Small molecules in white adipose tissue of sedentary adult female F344 rats

White adipose tissue was collected from adult female Fischer 344 rats that served as sedentary controls in an eight-week treadmill endurance training study. Control rats were placed on a stationary treadmill for short daily sessions to match handling. The powdered tissue was analysed by untargeted reversed-phase liquid chromatography–mass spectrometry in negative ion mode, which favours acidic molecules such as free fatty acids, organic acids and bile acids.

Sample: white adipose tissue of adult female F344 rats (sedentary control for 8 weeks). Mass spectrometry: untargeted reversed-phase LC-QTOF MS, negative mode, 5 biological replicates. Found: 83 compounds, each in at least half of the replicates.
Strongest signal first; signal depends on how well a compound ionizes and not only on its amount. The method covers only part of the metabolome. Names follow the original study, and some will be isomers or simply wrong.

FA 18:1; FA 18:2; FA 16:0; FA 20:4; FA 16:1; FA 18:0; FA 22:6; FA 18:3; FA 20:1; FA 22:4; FA 20:2; Taurine; FA 20:3; EPA; FA 14:0; AMP; FA 22:5; FA 17:0; FA 19:1.
FA 15:0; FA 24:1; Taurohyocholic acid; Tauro-alpha-muricholic acid or Tauro-beta-muricholic acid; FA 20:0; Lactic acid; FA 18:4; FA 22:3; Tryptophan; Glycohyocholic acid; Glycocholic acid; Tauromuricholic acid; FA 14:1; Tyrosine; Citric acid; Uridine; Phenylalanine; Glutamic acid; Tauro-alpha-muricholic acid.
Uric acid; Glutamine; Cholic acid; beta-Muricholic acid; Maleic acid; 2-Hydroxybutyric acid; FA 24:0; FA 22:0; FA 12:0; Aspartic acid; alpha-Muricholic acid; Deoxycholic acid; 3-Hydroxybutyric acid; FA 14:2; Hippuric acid; FA 17:1;O2; Malic acid; Histidine; Serine.
Ursodeoxycholic acid; Chenodeoxycholic acid; Succinic acid; Glutaric acid; Glycochenodeoxycholic acid; 4-Methyl-2-oxopentanoic acid; Kynurenic acid; FA 12:0;O; FA 10:0;O; gamma-Glutamylleucine; omega-Muricholic acid; 3-Methyl-2-oxopentanoic acid; cis-Aconitic acid; Glycodeoxycholic acid; Hydroxyphenyllactic acid; Indoleacrylic acid; Hyodeoxycholic acid; N-Acetylleucine; Threonine.
Hydroxyindoleacetic acid; N-Acetylphenylalanine; FA 8:0;O; Phenyllactic acid; Xanthosine; Indolelactic acid; gamma-Glutamylisoleucine.

Free fatty acids lead the list, with oleic, linoleic and palmitic acids on top, as expected for a fat store built from triglycerides of these chains. Conjugated bile acids, amino acids and citric acid cycle intermediates appear at much lower levels; the bile acids most likely come from blood perfusing the tissue.